# Arabidopsis thaliana HRF1 – HRF1 protein

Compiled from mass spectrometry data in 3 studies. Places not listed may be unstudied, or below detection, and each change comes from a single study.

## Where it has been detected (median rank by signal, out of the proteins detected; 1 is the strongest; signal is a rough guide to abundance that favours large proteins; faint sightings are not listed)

- seed	no. 2200 of 7800 (1 study)
- whole plant	no. 6100 of 10000 (1 study)

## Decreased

- seeds of Arabidopsis thaliana accession Cvi-0; imbibed (48 h) vs after-ripened seeds, monosomal fraction: 2.2x (n=3)